## High-fat diet with fat inflammation versus control diet: visceral white adipose tissue proteome in male C57BL/6 mice (rows 1–241 of 482)

Male C57BL/6 mice ate a 60%-fat diet or a 10%-fat control diet for 8 weeks, starting at 6 weeks of age. The high-fat group here consists of mice that developed the typical inflammatory response in fat tissue. Soluble proteins from visceral white fat were compared by data-independent acquisition mass spectrometry.

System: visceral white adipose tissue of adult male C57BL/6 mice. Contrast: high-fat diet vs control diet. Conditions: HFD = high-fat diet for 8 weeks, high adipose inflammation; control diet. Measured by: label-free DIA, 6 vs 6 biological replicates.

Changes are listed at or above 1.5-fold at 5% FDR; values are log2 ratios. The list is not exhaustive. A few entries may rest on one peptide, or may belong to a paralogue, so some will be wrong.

Of 5145 proteins tested, 204 were higher and 278 lower in “HFD” than in “control diet”.

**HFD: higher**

| symbol | name | log2 ratio | consistent replicates |
| --- | --- | --- | --- |
| Eif1a | Eukaryotic translation initiation factor 1A | +3.7 | 6/6 |
| Dok2 | Docking protein 2 | +3.2 | 6/6 |
| Vat1l | Synaptic vesicle membrane protein VAT-1 homolog-like | +3.1 | 4/4 |
| Vps33b | Vacuolar protein sorting-associated protein 33B | +2.9 | 6/6 |
| Syne3 | Nesprin-3 | +2.7 | 3/3 |
| Myo1g | Unconventional myosin-Ig | +2.7 | 6/6 |
| Fcgr3 | Low affinity immunoglobulin gamma Fc region receptor III | +2.7 | 4/4 |
| Agpat4 | 1-acyl-sn-glycerol-3-phosphate acyltransferase delta | +2.6 | 6/6 |
| Tbxas1 | Thromboxane-A synthase | +2.5 | 6/6 |
| Evl | Ena/VASP-like protein | +2.5 | 6/6 |
| Lgals3 | Galectin-3 | +2.5 | 6/6 |
| Mrc2 | C-type mannose receptor 2 | +2.4 | 6/6 |
| Pld3 | 5'-3' exonuclease PLD3 | +2.1 | 6/6 |
| Cryab | Alpha-crystallin B chain | +2.1 | 6/6 |
| Nceh1 | Neutral cholesterol ester hydrolase 1 | +2.1 | 6/6 |
| Synpo2 | Synaptopodin-2 | +2.1 | 6/6 |
| Cd180 | CD180 antigen | +2.0 | 6/6 |
| P4ha1 | Prolyl 4-hydroxylase subunit alpha-1 | +2.0 | 6/6 |
| Prps1 | Ribose-phosphate pyrophosphokinase 1 | +2.0 | 6/6 |
| Dock8 | Dedicator of cytokinesis protein 8 | +2.0 | 6/6 |
| Adss1 | Adenylosuccinate synthetase isozyme 1 | +1.9 | 6/6 |
| Apoc2 | Apolipoprotein C-II | +1.9 | 6/6 |
| Ncf4 | Neutrophil cytosol factor 4 | +1.8 | 6/6 |
| Lcp1 | Plastin-2 | +1.8 | 6/6 |
| Mest | Mesoderm-specific transcript protein | +1.8 | 6/6 |
| Stmn1 | Stathmin | +1.8 | 6/6 |
| Paqr9 | Membrane progesterone receptor epsilon | +1.8 | 6/6 |
| Dclk1 | Serine/threonine-protein kinase DCLK1 | +1.8 | 6/6 |
| Sdcbp | Syntenin-1 | +1.7 | 6/6 |
| Hspb6 | Heat shock protein beta-6 | +1.7 | 6/6 |
| Vav3 | Guanine nucleotide exchange factor VAV3 | +1.7 | 5/5 |
| Ripk3 | Receptor-interacting serine/threonine-protein kinase 3 | +1.7 | 6/6 |
| Itgb2 | Integrin beta-2 | +1.7 | 6/6 |
| Lbh | Protein LBH | +1.7 | 5/5 |
| Lbp | Lipopolysaccharide-binding protein | +1.6 | 6/6 |
| Irak3 | Interleukin-1 receptor-associated kinase 3 | +1.6 | 6/6 |
| Asap1 | Arf-GAP with SH3 domain, ANK repeat and PH domain-containing protein 1 | +1.6 | 6/6 |
| Lss | Lanosterol synthase | +1.6 | 6/6 |
| Hmox1 | Heme oxygenase 1 | +1.6 | 6/6 |
| Ctss | Cathepsin S | +1.6 | 6/6 |
| Hfe | Hereditary hemochromatosis protein homolog | +1.5 | 6/6 |
| Cotl1 | Coactosin-like protein | +1.5 | 6/6 |
| Atg12 | Ubiquitin-like protein ATG12 | +1.5 | 6/6 |
| Arhgef2 | Rho guanine nucleotide exchange factor 2 | +1.5 | 6/6 |
| Hmgcs1 | Hydroxymethylglutaryl-CoA synthase, cytoplasmic | +1.5 | 6/6 |
| Pycard | Apoptosis-associated speck-like protein containing a CARD | +1.5 | 6/6 |
| Itsn2 | Intersectin-2 | +1.5 | 6/6 |
| Arfgap3 | ADP-ribosylation factor GTPase-activating protein 3 | +1.4 | 6/6 |
| Hp | Haptoglobin | +1.4 | 6/6 |
| Lyz2 | Lysozyme C-2 | +1.4 | 6/6 |
| Ltc4s | Leukotriene C4 synthase | +1.4 | 6/6 |
| Pde2a | cGMP-dependent 3',5'-cyclic phosphodiesterase | +1.4 | 6/6 |
| Sh3kbp1 | SH3 domain-containing kinase-binding protein 1 | +1.4 | 6/6 |
| Casp1 | Caspase-1 | +1.3 | 6/6 |
| Ptprc | Receptor-type tyrosine-protein phosphatase C | +1.3 | 6/6 |
| Myo1e | Unconventional myosin-Ie | +1.3 | 6/6 |
| Ikbip | Inhibitor of nuclear factor kappa-B kinase-interacting protein | +1.3 | 6/6 |
| Cstb | Cystatin-B | +1.3 | 6/6 |
| Pip4k2a | Phosphatidylinositol 5-phosphate 4-kinase type-2 alpha | +1.3 | 6/6 |
| Cers4 | Ceramide synthase 4 | +1.3 | 6/6 |
| Lgmn | Legumain | +1.3 | 6/6 |
| Septin9 | Septin-9 | +1.2 | 6/6 |
| Pltp | Phospholipid transfer protein | +1.2 | 6/6 |
| Cd68 | Macrosialin | +1.2 | 6/6 |
| Tmsb10 | Thymosin beta-10 | +1.2 | 6/6 |
| Mfge8 | Lactadherin | +1.2 | 6/6 |
| Klkb1 | Plasma kallikrein | +1.2 | 6/6 |
| Prxl2c | Peroxiredoxin-like 2C | +1.2 | 6/6 |
| Fam114a1 | Protein Noxp20 | +1.2 | 6/6 |
| Osmr | Oncostatin-M-specific receptor subunit beta | +1.1 | 6/6 |
| Pi4k2a | Phosphatidylinositol 4-kinase type 2-alpha | +1.1 | 6/6 |
| Serpinh1 | Serpin H1 | +1.1 | 6/6 |
| Atp6v1e1 | V-type proton ATPase subunit E 1 | +1.1 | 6/6 |
| Paqr7 | Membrane progestin receptor alpha | +1.1 | 6/6 |
| Tubb2a | Tubulin beta-2A chain | +1.1 | 6/6 |
| Apoa4 | Apolipoprotein A-IV | +1.1 | 6/6 |
| Gys2 | Glycogen [starch] synthase, liver | +1.1 | 6/6 |
| Actg1 | Actin, cytoplasmic 2 | +1.1 | 6/6 |
| Fermt3 | Fermitin family homolog 3 | +1.1 | 6/6 |
| Washc4 | WASH complex subunit 4 | +1.1 | 6/6 |
| Ptpn6 | Tyrosine-protein phosphatase non-receptor type 6 | +1.1 | 6/6 |
| Niban2 | Protein Niban 2 | +1.1 | 6/6 |
| Ctsd | Cathepsin D | +1.1 | 6/6 |
| Mcts1 | Malignant T-cell-amplified sequence 1 | +1.1 | 6/6 |
| Ephx1 | Epoxide hydrolase 1 | +1.0 | 6/6 |
| Gusb | Beta-glucuronidase | +1.0 | 6/6 |
| Itgam | Integrin alpha-M | +1.0 | 6/6 |
| Efhd2 | EF-hand domain-containing protein D2 | +1.0 | 6/6 |
| Ctsz | Cathepsin Z | +1.0 | 6/6 |
| Elmo2 | Engulfment and cell motility protein 2 | +1.0 | 6/6 |
| Basp1 | Brain acid soluble protein 1 | +1.0 | 6/6 |
| Palld | Palladin | +1.0 | 6/6 |
| B4galt7 | Beta-1,4-galactosyltransferase 7 | +1.0 | 6/6 |
| Alcam | CD166 antigen | +1.0 | 6/6 |
| Slc35f6 | Solute carrier family 35 member F6 | +1.0 | 6/6 |
| Gsdme | Gasdermin-E | +1.0 | 6/6 |
| P3h1 | Prolyl 3-hydroxylase 1 | +1.0 | 6/6 |
| Smap2 | Stromal membrane-associated protein 2 | +1.0 | 6/6 |
| Anxa1 | Annexin A1 | +0.9 | 6/6 |
| Dglucy | D-glutamate cyclase, mitochondrial | +0.9 | 6/6 |
| Dhcr24 | Delta(24)-sterol reductase | +0.9 | 6/6 |
| Gmfb | Glia maturation factor beta | +0.9 | 6/6 |
| Coro1a | Coronin-1A | +0.9 | 6/6 |
| Hcls1 | Hematopoietic lineage cell-specific protein | +0.9 | 6/6 |
| Ctsb | Cathepsin B | +0.9 | 6/6 |
| Daglb | Diacylglycerol lipase-beta | +0.9 | 6/6 |
| Cidec | Lipid transferase CIDEC | +0.9 | 6/6 |
| Akr1b8 | Aldose reductase-related protein 2 | +0.9 | 6/6 |
| Atp6v1c1 | V-type proton ATPase subunit C 1 | +0.9 | 6/6 |
| Fam177a1 | Protein FAM177A1 | +0.9 | 6/6 |
| Plod1 | Procollagen-lysine,2-oxoglutarate 5-dioxygenase 1 | +0.9 | 6/6 |
| Lpgat1 | Acyl-CoA:lysophosphatidylglycerol acyltransferase 1 | +0.9 | 6/6 |

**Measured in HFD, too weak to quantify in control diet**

| symbol | protein name | replicates detected |
| --- | --- | --- |
| Rexo2 | Oligoribonuclease, mitochondrial | 6/6 |
| Lpxn | Leupaxin | 6/6 |
| Cd300a | CMRF35-like molecule 8 | 5/6 |
| Gabarap | Gamma-aminobutyric acid receptor-associated protein | 5/6 |
| Slc37a2 | Glucose-6-phosphate exchanger SLC37A2 | 6/6 |
| Exoc6b | Exocyst complex component 6B | 6/6 |
| Mmp12 | Macrophage metalloelastase | 5/6 |
| Vhl | von Hippel-Lindau disease tumor suppressor | 6/6 |
| Inpp5d | Phosphatidylinositol 3,4,5-trisphosphate 5-phosphatase 1 | 6/6 |
| Skap2 | Src kinase-associated phosphoprotein 2 | 5/6 |
| Ptpn7 | Tyrosine-protein phosphatase non-receptor type 7 | 5/6 |
| Rbms1 | RNA-binding motif, single-stranded-interacting protein 1 | 5/6 |
| Serpine1 | Plasminogen activator inhibitor 1 | 6/6 |
| Vav1 | Proto-oncogene vav | 5/6 |

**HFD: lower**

| gene | protein name | log2 ratio | consistent replicates |
| --- | --- | --- | --- |
| Mrpl10 | Large ribosomal subunit protein uL10m | -4.9 | 6/6 |
| Mast4 | Microtubule-associated serine/threonine-protein kinase 4 | -3.8 | 2/2 |
| Eln | Elastin | -3.7 | 5/5 |
| Dgkz | Diacylglycerol kinase zeta | -3.4 | 5/5 |
| Armc10 | Armadillo repeat-containing protein 10 | -3.4 | 6/6 |
| Snx13 | Sorting nexin-13 | -3.4 | 3/3 |
| Cd55 | Complement decay-accelerating factor, GPI-anchored | -3.0 | 5/5 |
| Cc2d1a | Coiled-coil and C2 domain-containing protein 1A | -3.0 | 6/6 |
| Gsta4 | Glutathione S-transferase A4 | -2.9 | 6/6 |
| Thbs4 | Thrombospondin-4 | -2.8 | 5/5 |
| Thbd | Thrombomodulin | -2.8 | 6/6 |
| Gcc2 | GRIP and coiled-coil domain-containing protein 2 | -2.7 | 6/6 |
| Ppp1r21 | Protein phosphatase 1 regulatory subunit 21 | -2.7 | 6/6 |
| Cyp2e1 | Cytochrome P450 2E1 | -2.4 | 6/6 |
| Susd2 | Sushi domain-containing protein 2 | -2.4 | 6/6 |
| Hsd11b1 | 11-beta-hydroxysteroid dehydrogenase 1 | -2.3 | 6/6 |
| Inmt | Indolethylamine N-methyltransferase | -2.2 | 6/6 |
| Rrm2b | Ribonucleoside-diphosphate reductase subunit M2 B | -2.2 | 4/4 |
| Slc1a3 | Excitatory amino acid transporter 1 | -2.1 | 6/6 |
| Acly | ATP-citrate synthase | -2.1 | 6/6 |
| Tst | Thiosulfate sulfurtransferase | -2.1 | 6/6 |
| Thrsp | Thyroid hormone-inducible hepatic protein | -2.1 | 6/6 |
| Smpdl3b | Acid sphingomyelinase-like phosphodiesterase 3b | -2.0 | 4/4 |
| Aacs | Acetoacetyl-CoA synthetase | -2.0 | 6/6 |
| Acaca | Acetyl-CoA carboxylase 1 | -2.0 | 6/6 |
| Gsta3 | Glutathione S-transferase A3 | -2.0 | 6/6 |
| Mogat1 | 2-acylglycerol O-acyltransferase 1 | -1.9 | 6/6 |
| Dpyd | Dihydropyrimidine dehydrogenase [NADP(+)] | -1.9 | 5/5 |
| Eva1b | Protein eva-1 homolog B | -1.9 | 5/5 |
| Retn | Resistin | -1.9 | 6/6 |
| Cxadr | Coxsackievirus and adenovirus receptor homolog | -1.9 | 3/3 |
| Ces1d | Carboxylesterase 1D | -1.9 | 6/6 |
| Chdh | Choline dehydrogenase, mitochondrial | -1.8 | 6/6 |
| Krt8 | Keratin, type II cytoskeletal 8 | -1.8 | 6/6 |
| Krt19 | Keratin, type I cytoskeletal 19 | -1.8 | 6/6 |
| Galnt16 | Polypeptide N-acetylgalactosaminyltransferase 16 | -1.7 | 2/2 |
| Ces1f | Carboxylesterase 1F | -1.7 | 6/6 |
| Gpd2 | Glycerol-3-phosphate dehydrogenase, mitochondrial | -1.7 | 6/6 |
| Prodh | Proline dehydrogenase 1, mitochondrial | -1.7 | 6/6 |
| Igfbp6 | Insulin-like growth factor-binding protein 6 | -1.6 | 3/3 |
| Suox | Sulfite oxidase, mitochondrial | -1.6 | 6/6 |
| Gas1 | Growth arrest-specific protein 1 | -1.6 | 6/6 |
| Pck1 | Phosphoenolpyruvate carboxykinase, cytosolic [GTP] | -1.6 | 6/6 |
| Dtna | Dystrobrevin alpha | -1.6 | 5/5 |
| Eepd1 | Endonuclease/exonuclease/phosphatase family domain-containing protein 1 | -1.6 | 6/6 |
| Cfd | Complement factor D | -1.6 | 6/6 |
| Fmod | Fibromodulin | -1.6 | 6/6 |
| Tns3 | Tensin-3 | -1.6 | 6/6 |
| Pkp4 | Plakophilin-4 | -1.5 | 5/5 |
| Kdm1a | Lysine-specific histone demethylase 1A | -1.5 | 6/6 |
| Mocos | Molybdenum cofactor sulfurase | -1.5 | 6/6 |
| Sfxn1 | Sideroflexin-1 | -1.5 | 6/6 |
| Gstt1 | Glutathione S-transferase theta-1 | -1.5 | 6/6 |
| Maob | Amine oxidase [flavin-containing] B | -1.5 | 6/6 |
| Topaz1 | Protein TOPAZ1 | -1.5 | 3/3 |
| Mecp2 | Methyl-CpG-binding protein 2 | -1.5 | 5/5 |
| Sdr39u1 | Epimerase family protein SDR39U1 | -1.5 | 6/6 |
| Cmklr1 | Chemerin-like receptor 1 | -1.5 | 6/6 |
| Acacb | Acetyl-CoA carboxylase 2 | -1.5 | 6/6 |
| Xab2 | Pre-mRNA-splicing factor SYF1 | -1.5 | 6/6 |
| Cyb5d2 | Neuferricin | -1.4 | 4/4 |
| Tspo | Translocator protein | -1.4 | 6/6 |
| Fmo1 | Flavin-containing monooxygenase 1 | -1.4 | 6/6 |
| Adissp | Adipose-secreted signaling protein | -1.4 | 6/6 |
| Las1l | Ribosomal biogenesis protein LAS1L | -1.4 | 4/4 |
| Gcat | 2-amino-3-ketobutyrate coenzyme A ligase, mitochondrial | -1.4 | 5/5 |
| Dcn | Decorin | -1.4 | 6/6 |
| Art3 | Ecto-ADP-ribosyltransferase 3 | -1.4 | 6/6 |
| Acot2 | Acyl-coenzyme A thioesterase 2, mitochondrial | -1.4 | 6/6 |
| Ivd | Isovaleryl-CoA dehydrogenase, mitochondrial | -1.4 | 6/6 |
| Gstt3 | Glutathione S-transferase theta-3 | -1.4 | 6/6 |
| Smim1 | Small integral membrane protein 1 | -1.3 | 6/6 |
| Cyp27a1 | Sterol 26-hydroxylase, mitochondrial | -1.3 | 6/6 |
| Pnpla2 | Patatin-like phospholipase domain-containing protein 2 | -1.3 | 6/6 |
| Dpp4 | Dipeptidyl peptidase 4 | -1.3 | 6/6 |
| Slc10a1 | Hepatic sodium/bile acid cotransporter | -1.3 | 6/6 |
| Aoc3 | Amine oxidase [copper-containing] 3 | -1.3 | 6/6 |
| Gpm6a | Neuronal membrane glycoprotein M6-a | -1.3 | 6/6 |
| Sik2 | Serine/threonine-protein kinase SIK2 | -1.3 | 6/6 |
| Fahd2a | Oxaloacetate tautomerase Fahd2a, mitochondrial | -1.3 | 6/6 |
| Abhd3 | Phospholipase ABHD3 | -1.3 | 3/3 |
| Fads1 | Acyl-CoA (8-3)-desaturase | -1.3 | 6/6 |
| Sqor | Sulfide:quinone oxidoreductase, mitochondrial | -1.3 | 6/6 |
| Ndufa7 | NADH dehydrogenase [ubiquinone] 1 alpha subcomplex subunit 7 | -1.2 | 6/6 |
| Ptges | Prostaglandin E synthase | -1.2 | 6/6 |
| Fasn | Fatty acid synthase | -1.2 | 6/6 |
| Alad | Delta-aminolevulinic acid dehydratase | -1.2 | 6/6 |
| Mcpt4 | Mast cell protease 4 | -1.2 | 6/6 |
| Cd200 | OX-2 membrane glycoprotein | -1.2 | 6/6 |
| Pygb | Glycogen phosphorylase, brain form | -1.2 | 6/6 |
| Cmtm6 | CKLF-like MARVEL transmembrane domain-containing protein 6 | -1.2 | 3/3 |
| Palm | Paralemmin-1 | -1.2 | 6/6 |
| Sort1 | Sortilin | -1.2 | 6/6 |
| Slc2a4 | Solute carrier family 2, facilitated glucose transporter member 4 | -1.2 | 6/6 |
| Atp2b1 | Plasma membrane calcium-transporting ATPase 1 | -1.2 | 6/6 |
| Ndufa3 | NADH dehydrogenase [ubiquinone] 1 alpha subcomplex subunit 3 | -1.2 | 6/6 |
| Pygm | Glycogen phosphorylase, muscle form | -1.2 | 6/6 |
| Cd151 | CD151 antigen | -1.2 | 6/6 |
| Aldh6a1 | Methylmalonate-semialdehyde/malonate-semialdehyde dehydrogenase [acylating], mitochondrial | -1.1 | 6/6 |
| Selenbp1 | Methanethiol oxidase | -1.1 | 6/6 |
| Arhgap5 | Rho GTPase-activating protein 5 | -1.1 | 6/6 |
| Steap4 | Metalloreductase STEAP4 | -1.1 | 6/6 |
| Vnn1 | Pantetheinase | -1.1 | 6/6 |
| Fmo2 | Dimethylaniline monooxygenase [N-oxide-forming] 2 | -1.1 | 6/6 |
| Ndufc2 | NADH dehydrogenase [ubiquinone] 1 subunit C2 | -1.1 | 6/6 |
| Mt-Cyb | Cytochrome b | -1.1 | 5/5 |
| Suclg2 | Succinate--CoA ligase [GDP-forming] subunit beta, mitochondrial | -1.1 | 6/6 |
| Fdx1 | Adrenodoxin, mitochondrial | -1.1 | 6/6 |
| Asns | Asparagine synthetase [glutamine-hydrolyzing] | -1.1 | 6/6 |
| Ndufb4 | NADH dehydrogenase [ubiquinone] 1 beta subcomplex subunit 4 | -1.1 | 6/6 |
| Ndufs4 | NADH dehydrogenase [ubiquinone] iron-sulfur protein 4, mitochondrial | -1.1 | 6/6 |
| Aldh2 | Aldehyde dehydrogenase, mitochondrial | -1.1 | 6/6 |

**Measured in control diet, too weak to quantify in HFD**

| gene | description | replicates detected |
| --- | --- | --- |
| Nt5e | 5'-nucleotidase | 5/6 |
| Macroh2a2 | Core histone macro-H2A.2 | 5/6 |
| Adgrg2 | Adhesion G-protein coupled receptor G2 | 6/6 |

Myeloid and immune-cell proteins rise, including Fcgr3, Lcp1, Myo1g, Ncf4 and lysozyme, and Mmp12, Inpp5d and Ptpn7 are detected only on the high-fat diet. This points to immune-cell, largely macrophage, infiltration of the fat. Lipogenic enzymes (Acly, Acaca, Acacb, Scd1) and Thrsp fall, consistent with suppressed de novo fatty acid synthesis when fat is abundant in the diet.